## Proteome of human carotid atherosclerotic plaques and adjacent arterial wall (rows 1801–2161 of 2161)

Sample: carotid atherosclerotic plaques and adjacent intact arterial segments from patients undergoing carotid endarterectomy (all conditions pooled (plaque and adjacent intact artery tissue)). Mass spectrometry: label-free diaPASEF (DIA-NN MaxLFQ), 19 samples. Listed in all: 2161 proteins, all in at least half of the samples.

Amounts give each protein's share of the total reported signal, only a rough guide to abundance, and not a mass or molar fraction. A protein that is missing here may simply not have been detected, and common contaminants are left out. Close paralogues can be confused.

• PRPF31 [Q8WWY3]	35 ppm, found in 11 of 19
• LPCAT1 [Q8NF37]	35 ppm, found in 14 of 19
• SYK [P43405]	35 ppm, found in 16 of 19
• TMOD3 [Q9NYL9]	35 ppm, found in 13 of 19
• ANG [P03950]	35 ppm, found in 17 of 19
• ARMT1 [Q9H993]	35 ppm, found in 14 of 19
• IGKV1-16 [P04430]	35 ppm, found in 14 of 19
• IARS1 [P41252]	35 ppm, found in 16 of 19
• VPS36 [Q86VN1]	35 ppm, found in 15 of 19
• PRKAA2/PRKAA1 [P54646]	35 ppm, found in 12 of 19
• PXN [P49023]	35 ppm, found in 15 of 19
• PBDC1 [Q9BVG4]	35 ppm, found in 16 of 19
• SSR4 [P51571]	35 ppm, found in 11 of 19
• ARF4 [P18085]	35 ppm, found in 12 of 19
• VPS16 [Q9H269]	35 ppm, found in 12 of 19
• PTPN6 [P29350]	34 ppm, found in 15 of 19
• NCKAP1 [Q9Y2A7]	34 ppm, found in 13 of 19
• SURF4 [O15260]	34 ppm, found in 10 of 19
• DSP [P15924]	34 ppm, found in 15 of 19
• ITGA4 [P13612]	34 ppm, found in 16 of 19
• TPPP3 [Q9BW30]	34 ppm, found in 16 of 19
• CRMP1/DPYSL3 [Q14194]	34 ppm, found in 12 of 19
• FDPS [P14324]	34 ppm, found in 15 of 19
• ATG3 [Q9NT62]	34 ppm, found in 15 of 19
• UQCRC2 [P22695]	34 ppm, found in 18 of 19
• CD48 [P09326]	34 ppm, found in 15 of 19
• RECQL [P46063]	34 ppm, found in 17 of 19
• LRPAP1 [P30533]	33 ppm, found in 17 of 19
• ITGA10 [O75578]	33 ppm, found in 17 of 19
• SH3GL1 [Q99961]	33 ppm, found in 11 of 19
• RPL23 [P62829]	33 ppm, found in 15 of 19
• CCNY [Q8ND76]	33 ppm, found in 11 of 19
• KDSR [Q06136]	33 ppm, found in 12 of 19
• TNS2 [Q63HR2]	33 ppm, found in 11 of 19
• RENBP [P51606]	33 ppm, found in 12 of 19
• RPL3 [P39023]	33 ppm, found in 13 of 19
• TPD52 [P55327]	33 ppm, found in 16 of 19
• HS1BP3 [Q53T59]	32 ppm, found in 12 of 19
• GSPT1 [P15170]	32 ppm, found in 12 of 19
• EPS15 [P42566]	32 ppm, found in 18 of 19
• NUP133 [Q8WUM0]	32 ppm, found in 14 of 19
• NDUFS1 [P28331]	32 ppm, found in 15 of 19
• HCFC1 [P51610]	32 ppm, found in 15 of 19
• MATR3 [P43243]	32 ppm, found in 12 of 19
• USP15 [Q9Y4E8]	32 ppm, found in 14 of 19
• PDHA1 [P08559]	32 ppm, found in 12 of 19
• RPS17 [P08708]	32 ppm, found in 15 of 19
• PRPS1 [P60891]	32 ppm, found in 16 of 19
• FUCA1 [P04066]	32 ppm, found in 10 of 19
• TTC38 [Q5R3I4]	32 ppm, found in 17 of 19
• THBD [P07204]	32 ppm, found in 16 of 19
• DNAJA1 [P31689]	32 ppm, found in 16 of 19
• RABGGTA [Q92696]	32 ppm, found in 10 of 19
• RNF213 [Q63HN8]	32 ppm, found in 10 of 19
• MARS1 [P56192]	31 ppm, found in 14 of 19
• LRRC47 [Q8N1G4]	31 ppm, found in 18 of 19
• DNAJC10 [Q8IXB1]	31 ppm, found in 13 of 19
• CHI3L1 [P36222]	31 ppm, found in 12 of 19
• VAMP2 [P63027]	31 ppm, found in 15 of 19
• FLAD1 [Q8NFF5]	31 ppm, found in 11 of 19
• CAD [P27708]	31 ppm, found in 16 of 19
• ANKRD13A [Q8IZ07]	31 ppm, found in 15 of 19
• ARSA [P15289]	31 ppm, found in 16 of 19
• UBE2M [P61081]	31 ppm, found in 12 of 19
• EPN1 [Q9Y6I3]	31 ppm, found in 18 of 19
• RPL9 [P32969]	31 ppm, found in 13 of 19
• PRPSAP1 [Q14558]	31 ppm, found in 14 of 19
• RPL10 [P27635]	31 ppm, found in 12 of 19
• CSE1L [P55060]	31 ppm, found in 16 of 19
• RPS26 [P62854]	31 ppm, found in 14 of 19
• CTNND1 [O60716]	30 ppm, found in 14 of 19
• SELENOF [O60613]	30 ppm, found in 17 of 19
• PSPC1 [Q8WXF1]	30 ppm, found in 17 of 19
• CYB5R1 [Q9UHQ9]	30 ppm, found in 16 of 19
• MTR [Q99707]	30 ppm, found in 16 of 19
• VAPA [Q9P0L0]	30 ppm, found in 12 of 19
• IRAG1 [Q9Y6F6]	30 ppm, found in 14 of 19
• RAB23 [Q9ULC3]	30 ppm, found in 14 of 19
• SUGT1 [Q9Y2Z0]	30 ppm, found in 18 of 19
• AAK1 [Q2M2I8]	30 ppm, found in 13 of 19
• SMS [P52788]	30 ppm, found in 16 of 19
• ACOT7 [O00154]	29 ppm, found in 11 of 19
• WASF2 [Q9Y6W5]	29 ppm, found in 11 of 19
• H1-0 [P07305]	29 ppm, found in 14 of 19
• ISOC2 [Q96AB3]	29 ppm, found in 16 of 19
• UQCRC1 [P31930]	29 ppm, found in 12 of 19
• CD36 [P16671]	29 ppm, found in 13 of 19
• IGHV1-69 [P01742]	29 ppm, found in 13 of 19
• RAB18 [Q9NP72]	29 ppm, found in 14 of 19
• CHORDC1 [Q9UHD1]	29 ppm, found in 12 of 19
• AASS [Q9UDR5]	29 ppm, found in 16 of 19
• HECTD1 [Q9ULT8]	29 ppm, found in 11 of 19
• HARS1 [P12081]	29 ppm, found in 13 of 19
• PLEK [P08567]	29 ppm, found in 13 of 19
• ZC3HAV1 [Q7Z2W4]	29 ppm, found in 15 of 19
• PPP2CB [P62714]	29 ppm, found in 15 of 19
• SNTB1 [Q13884]	29 ppm, found in 16 of 19
• PRXL2B [Q8TBF2]	29 ppm, found in 11 of 19
• ELAVL1 [Q15717]	29 ppm, found in 14 of 19
• RPL30 [P62888]	29 ppm, found in 15 of 19
• PKN1 [Q16512]	29 ppm, found in 11 of 19
• MANF [P55145]	29 ppm, found in 12 of 19
• CIRBP [Q14011]	29 ppm, found in 18 of 19
• FYCO1 [Q9BQS8]	29 ppm, found in 15 of 19
• PAPSS2 [O95340]	29 ppm, found in 15 of 19
• NUDT16 [Q96DE0]	29 ppm, found in 14 of 19
• IL16 [Q14005]	28 ppm, found in 18 of 19
• RPS24 [P62847]	28 ppm, found in 13 of 19
• SH3KBP1 [Q96B97]	28 ppm, found in 15 of 19
• SF3B1 [O75533]	28 ppm, found in 14 of 19
• PHB2 [Q99623]	28 ppm, found in 12 of 19
• MPP1 [Q00013]	28 ppm, found in 11 of 19
• MAPRE2 [Q15555]	28 ppm, found in 12 of 19
• PPP3CB/PPP3CA [P16298]	28 ppm, found in 14 of 19
• CYB5A [P00167]	28 ppm, found in 15 of 19
• PPP6C [O00743]	28 ppm, found in 13 of 19
• G3BP2 [Q9UN86]	28 ppm, found in 18 of 19
• COL16A1 [Q07092]	28 ppm, found in 15 of 19
• LRSAM1 [Q6UWE0]	28 ppm, found in 13 of 19
• ASPH [Q12797]	28 ppm, found in 11 of 19
• CEMIP [Q8WUJ3]	28 ppm, found in 12 of 19
• HNMT [P50135]	28 ppm
• EIF2AK2 [P19525]	28 ppm, found in 12 of 19
• IGLC7 [A0M8Q6]	28 ppm, found in 12 of 19
• GBF1 [Q92538]	28 ppm, found in 13 of 19
• TNPO1 [Q92973]	28 ppm, found in 14 of 19
• AHSA1 [O95433]	28 ppm, found in 10 of 19
• ACADS [P16219]	27 ppm, found in 12 of 19
• NAPG [Q99747]	27 ppm, found in 17 of 19
• ACOX1 [Q15067]	27 ppm, found in 16 of 19
• CRELD1 [Q96HD1]	27 ppm, found in 12 of 19
• HMOX1 [P09601]	27 ppm, found in 16 of 19
• PDE5A [O76074]	27 ppm, found in 14 of 19
• CLIP1 [P30622]	27 ppm, found in 14 of 19
• PRKAA1 [Q13131]	27 ppm, found in 14 of 19
• TRIP10 [Q15642]	27 ppm, found in 11 of 19
• PAK2 [Q13177]	27 ppm, found in 14 of 19
• COPE [O14579]	27 ppm, found in 13 of 19
• EPB42 [P16452]	27 ppm, found in 15 of 19
• ADAMTSL4 [Q6UY14]	27 ppm, found in 10 of 19
• LIPA [P38571]	27 ppm, found in 10 of 19
• RPL15 [P61313]	27 ppm, found in 12 of 19
• OXSR1 [O95747]	26 ppm, found in 17 of 19
• FN3KRP [Q9HA64]	26 ppm, found in 17 of 19
• SNRPD2 [P62316]	26 ppm, found in 10 of 19
• RPL22 [P35268]	26 ppm, found in 11 of 19
• EXOC4 [Q96A65]	26 ppm, found in 10 of 19
• ARF6 [P62330]	26 ppm, found in 11 of 19
• DNAJA2 [O60884]	26 ppm, found in 11 of 19
• ARHGAP17 [Q68EM7]	26 ppm, found in 15 of 19
• RPL13 [P26373]	26 ppm, found in 12 of 19
• RANGAP1 [P46060]	26 ppm, found in 14 of 19
• CCDC50 [Q8IVM0]	26 ppm, found in 14 of 19
• HYCC1 [Q9BYI3]	26 ppm, found in 14 of 19
• PAPSS1 [O43252]	26 ppm, found in 14 of 19
• ACOT2/ACOT1 [P49753]	26 ppm, found in 14 of 19
• NUMA1 [Q14980]	26 ppm, found in 15 of 19
• UBQLN2 [Q9UHD9]	25 ppm
• OXR1 [Q8N573]	25 ppm, found in 10 of 19
• ANP32A [P39687]	25 ppm, found in 12 of 19
• RPL17 [P18621]	25 ppm, found in 16 of 19
• PSMD4 [P55036]	25 ppm, found in 12 of 19
• SFXN3 [Q9BWM7]	25 ppm, found in 14 of 19
• RASA1 [P20936]	25 ppm, found in 15 of 19
• ACBD3 [Q9H3P7]	25 ppm, found in 16 of 19
• LIMCH1 [Q9UPQ0]	25 ppm, found in 11 of 19
• MAT2B [Q9NZL9]	25 ppm, found in 12 of 19
• COMMD3 [Q9UBI1]	25 ppm, found in 15 of 19
• KIF13A [Q9H1H9]	25 ppm, found in 13 of 19
• HTT [P42858]	25 ppm, found in 11 of 19
• ARHGAP18 [Q8N392]	25 ppm, found in 13 of 19
• SEC24A [O95486]	25 ppm, found in 15 of 19
• DLG1 [Q12959]	24 ppm, found in 12 of 19
• TREM2 [Q9NZC2]	24 ppm, found in 16 of 19
• RAB11FIP5 [Q9BXF6]	24 ppm, found in 12 of 19
• STX4 [Q12846]	24 ppm, found in 10 of 19
• VTA1 [Q9NP79]	24 ppm, found in 11 of 19
• UBR4 [Q5T4S7]	24 ppm, found in 12 of 19
• VPS33B [Q9H267]	24 ppm, found in 12 of 19
• OSBPL9 [Q96SU4]	24 ppm, found in 14 of 19
• ERGIC1 [Q969X5]	24 ppm, found in 16 of 19
• CARM1 [Q86X55]	24 ppm, found in 11 of 19
• TIMM9 [Q9Y5J7]	24 ppm, found in 11 of 19
• PMPCA [Q10713]	24 ppm, found in 17 of 19
• FCGRT [P55899]	24 ppm, found in 11 of 19
• SYNE1 [Q8NF91]	24 ppm, found in 11 of 19
• CYP27A1 [Q02318]	24 ppm, found in 11 of 19
• SRP68 [Q9UHB9]	24 ppm, found in 13 of 19
• EOGT [Q5NDL2]	24 ppm, found in 12 of 19
• PDE12 [Q6L8Q7]	23 ppm, found in 12 of 19
• RPS2 [P15880]	23 ppm, found in 11 of 19
• RELCH [Q9P260]	23 ppm, found in 12 of 19
• NDUFS3 [O75489]	23 ppm, found in 15 of 19
• UCHL5 [Q9Y5K5]	23 ppm, found in 14 of 19
• ADD1 [P35611]	23 ppm, found in 10 of 19
• DFFA [O00273]	23 ppm, found in 18 of 19
• NUDT2 [P50583]	23 ppm, found in 12 of 19
• IFIT1 [P09914]	23 ppm, found in 12 of 19
• ENPP4 [Q9Y6X5]	23 ppm, found in 11 of 19
• APOF [Q13790]	23 ppm, found in 11 of 19
• ECHDC1 [Q9NTX5]	23 ppm, found in 13 of 19
• RPS13 [P62277]	23 ppm, found in 12 of 19
• BRK1 [Q8WUW1]	23 ppm, found in 14 of 19
• CDV3 [Q9UKY7]	23 ppm, found in 13 of 19
• XPO7 [Q9UIA9]	22 ppm, found in 15 of 19
• MMP1 [P03956]	22 ppm, found in 10 of 19
• CTBP1 [Q13363]	22 ppm, found in 15 of 19
• ACADSB [P45954]	22 ppm, found in 14 of 19
• MMRN1 [Q13201]	22 ppm, found in 11 of 19
• ACTR10 [Q9NZ32]	22 ppm, found in 10 of 19
• APPL2 [Q8NEU8]	22 ppm, found in 13 of 19
• RPL32 [P62910]	22 ppm, found in 13 of 19
• EEF1E1 [O43324]	22 ppm, found in 16 of 19
• CPQ [Q9Y646]	22 ppm, found in 13 of 19
• PABPC4 [Q13310]	22 ppm, found in 13 of 19
• SLC25A6 [P12236]	22 ppm, found in 13 of 19
• STXBP3 [O00186]	22 ppm, found in 15 of 19
• PRSS23 [O95084]	21 ppm, found in 10 of 19
• SEPHS1 [P49903]	21 ppm, found in 17 of 19
• ME3 [Q16798]	21 ppm, found in 11 of 19
• USP47 [Q96K76]	21 ppm, found in 12 of 19
• PNPT1 [Q8TCS8]	21 ppm, found in 13 of 19
• PGM3 [O95394]	21 ppm, found in 13 of 19
• WASHC4 [Q2M389]	21 ppm, found in 14 of 19
• GRSF1 [Q12849]	21 ppm, found in 14 of 19
• ADPRS [Q9NX46]	21 ppm, found in 14 of 19
• SCRIB [Q14160]	21 ppm, found in 12 of 19
• PBXIP1 [Q96AQ6]	21 ppm, found in 11 of 19
• MMS19 [Q96T76]	21 ppm, found in 12 of 19
• ACYP1 [P07311]	21 ppm, found in 13 of 19
• GUCY1B1 [Q02153]	21 ppm, found in 14 of 19
• CASK [O14936]	21 ppm, found in 14 of 19
• MRI1 [Q9BV20]	21 ppm, found in 14 of 19
• EIF3D [O15371]	21 ppm, found in 10 of 19
• EIF3H [O15372]	20 ppm, found in 15 of 19
• UACA [Q9BZF9]	20 ppm, found in 11 of 19
• H1-5 [P16401]	20 ppm, found in 14 of 19
• AKT1 [P31749]	20 ppm, found in 18 of 19
• TNPO3 [Q9Y5L0]	20 ppm, found in 13 of 19
• CA3 [P07451]	20 ppm, found in 11 of 19
• NUDT9 [Q9BW91]	20 ppm, found in 16 of 19
• CDKN2A [P42771]	20 ppm, found in 14 of 19
• HNRNPUL1 [Q9BUJ2]	20 ppm, found in 17 of 19
• BPHL [Q86WA6]	20 ppm, found in 14 of 19
• PPP1R12C [Q9BZL4]	20 ppm, found in 12 of 19
• COPS6 [Q7L5N1]	20 ppm, found in 12 of 19
• PLAA [Q9Y263]	20 ppm, found in 10 of 19
• CCN5 [O76076]	20 ppm, found in 10 of 19
• SDSL [Q96GA7]	20 ppm, found in 13 of 19
• PHB1 [P35232]	20 ppm, found in 12 of 19
• ROCK1 [Q13464]	20 ppm, found in 11 of 19
• CAMK2G [Q13555]	19 ppm, found in 11 of 19
• MRPS27 [Q92552]	19 ppm, found in 15 of 19
• FKBP15 [Q5T1M5]	19 ppm, found in 11 of 19
• FAF1 [Q9UNN5]	19 ppm, found in 11 of 19
• IGHV1-18 [A0A0C4DH31]	19 ppm, found in 12 of 19
• PRKCB/PRKCA [P05771]	19 ppm, found in 12 of 19
• AIMP1 [Q12904]	19 ppm, found in 11 of 19
• TJP1 [Q07157]	19 ppm, found in 12 of 19
• FDXR [P22570]	19 ppm, found in 18 of 19
• INPP4B [O15327]	19 ppm, found in 15 of 19
• VDAC1 [P21796]	19 ppm, found in 12 of 19
• B4GALT1 [P15291]	19 ppm, found in 13 of 19
• MIX23 [Q4VC31]	18 ppm, found in 12 of 19
• SORD [Q00796]	18 ppm, found in 11 of 19
• VSIG4 [Q9Y279]	18 ppm, found in 15 of 19
• ANP32E [Q9BTT0]	18 ppm, found in 11 of 19
• RPS15A [P62244]	18 ppm, found in 11 of 19
• CLIC2 [O15247]	18 ppm, found in 12 of 19
• HSPA4L [O95757]	18 ppm, found in 12 of 19
• COG5 [Q9UP83]	18 ppm, found in 10 of 19
• EIF2B1 [Q14232]	18 ppm, found in 10 of 19
• RANBP3 [Q9H6Z4]	18 ppm, found in 15 of 19
• NMT1 [P30419]	18 ppm, found in 11 of 19
• UNC45A [Q9H3U1]	18 ppm, found in 12 of 19
• SHMT1 [P34896]	18 ppm, found in 14 of 19
• HMGA1 [P17096]	18 ppm, found in 11 of 19
• COMMD8 [Q9NX08]	18 ppm, found in 11 of 19
• PHYKPL [Q8IUZ5]	17 ppm, found in 13 of 19
• SUSD5 [O60279]	17 ppm, found in 13 of 19
• CHMP4A [Q9BY43]	17 ppm, found in 14 of 19
• VAPB [O95292]	17 ppm, found in 14 of 19
• PON2 [Q15165]	17 ppm, found in 12 of 19
• DOK2 [O60496]	17 ppm, found in 14 of 19
• PRPF8 [Q6P2Q9]	17 ppm, found in 10 of 19
• SPON1 [Q9HCB6]	17 ppm, found in 13 of 19
• ACP1 [P24666]	17 ppm, found in 12 of 19
• LIMA1 [Q9UHB6]	17 ppm, found in 11 of 19
• IDH3G [P51553]	17 ppm, found in 12 of 19
• CTHRC1 [Q96CG8]	17 ppm, found in 12 of 19
• SRC [P12931]	17 ppm, found in 10 of 19
• WASHC5 [Q12768]	17 ppm, found in 11 of 19
• FBXO7 [Q9Y3I1]	17 ppm, found in 13 of 19
• FAM107B [Q9H098]	17 ppm, found in 12 of 19
• SCUBE3 [Q8IX30]	16 ppm, found in 12 of 19
• ARFGAP3 [Q9NP61]	16 ppm, found in 12 of 19
• UBE4A [Q14139]	16 ppm, found in 10 of 19
• CBR3 [O75828]	16 ppm, found in 11 of 19
• PTPN12 [Q05209]	16 ppm, found in 10 of 19
• HLA-DQB1 [P01920]	16 ppm, found in 10 of 19
• NUCKS1 [Q9H1E3]	16 ppm, found in 10 of 19
• MMP19 [Q99542]	16 ppm, found in 10 of 19
• ATP6V1D [Q9Y5K8]	16 ppm, found in 11 of 19
• GOLPH3 [Q9H4A6]	16 ppm, found in 13 of 19
• THSD4 [Q6ZMP0]	16 ppm, found in 10 of 19
• LETM1 [O95202]	16 ppm, found in 10 of 19
• ARHGEF2 [Q92974]	16 ppm, found in 12 of 19
• IFIT3 [O14879]	16 ppm, found in 10 of 19
• GNAO1 [P09471]	16 ppm, found in 13 of 19
• ERH [P84090]	15 ppm, found in 11 of 19
• PDE3A [Q14432]	15 ppm, found in 11 of 19
• GFUS [Q13630]	15 ppm, found in 16 of 19
• IGHV3-7 [P01780]	15 ppm, found in 11 of 19
• STK4 [Q13043]	15 ppm, found in 16 of 19
• PCCA [P05165]	15 ppm, found in 10 of 19
• PRMT1 [Q99873]	14 ppm, found in 13 of 19
• AP1G1 [O43747]	14 ppm, found in 10 of 19
• YBX3 [P16989]	14 ppm, found in 15 of 19
• GMPS [P49915]	14 ppm, found in 11 of 19
• BPNT1 [O95861]	14 ppm, found in 12 of 19
• OSBPL11 [Q9BXB4]	14 ppm, found in 13 of 19
• CALHM2 [Q9HA72]	14 ppm, found in 12 of 19
• COQ9 [O75208]	13 ppm, found in 11 of 19
• MAPK9/MAPK10 [P45984]	13 ppm, found in 10 of 19
• EVL [Q9UI08]	13 ppm, found in 13 of 19
• EXOC8 [Q8IYI6]	13 ppm, found in 12 of 19
• IGHV4-28 [A0A0C4DH34]	13 ppm, found in 12 of 19
• IPO9 [Q96P70]	13 ppm, found in 11 of 19
• PPCS [Q9HAB8]	13 ppm, found in 11 of 19
• BAG2 [O95816]	12 ppm, found in 11 of 19
• CKMT2 [P17540]	12 ppm, found in 11 of 19
• DERA [Q9Y315]	12 ppm, found in 10 of 19
• ITGA9 [Q13797]	12 ppm, found in 12 of 19
• CACYBP [Q9HB71]	12 ppm, found in 11 of 19
• SGCE [O43556]	12 ppm, found in 10 of 19
• NEK7 [Q8TDX7]	12 ppm, found in 12 of 19
• RPL8 [P62917]	11 ppm, found in 15 of 19
• MTHFD1L [Q6UB35]	11 ppm, found in 11 of 19
• F11 [P03951]	11 ppm, found in 11 of 19
• DYNLT1 [P63172]	11 ppm, found in 16 of 19
• TOMM70 [O94826]	11 ppm, found in 12 of 19
• CNBP [P62633]	11 ppm, found in 11 of 19
• LSM6 [P62312]	11 ppm, found in 18 of 19
• APIP [Q96GX9]	11 ppm, found in 12 of 19
• PHYHD1 [Q5SRE7]	10 ppm, found in 10 of 19
• MACROH2A1 [O75367]	10 ppm, found in 11 of 19
• ARVCF [O00192]	10 ppm, found in 11 of 19
• ADD3 [Q9UEY8]	9.9 ppm, found in 11 of 19
• ABAT [P80404]	9.7 ppm, found in 11 of 19
• CPSF7 [Q8N684]	9.2 ppm, found in 11 of 19
• FAHD2A [Q96GK7]	9.2 ppm, found in 10 of 19
• CAPN7 [Q9Y6W3]	8.9 ppm, found in 11 of 19
• ELMO2 [Q96JJ3]	8.4 ppm, found in 11 of 19
• WDR81 [Q562E7]	8.3 ppm, found in 10 of 19
• C8orf82 [Q6P1X6]	8.2 ppm, found in 11 of 19
• CELF2 [O95319]	8 ppm, found in 12 of 19
• ECE1 [P42892]	7.6 ppm, found in 13 of 19
• ICAM2 [P13598]	7.3 ppm, found in 10 of 19
• RPL28 [P46779]	7 ppm, found in 10 of 19
• EIF2B2 [P49770]	5.1 ppm, found in 11 of 19
• HMGN1 [P05114]	4.3 ppm, found in 12 of 19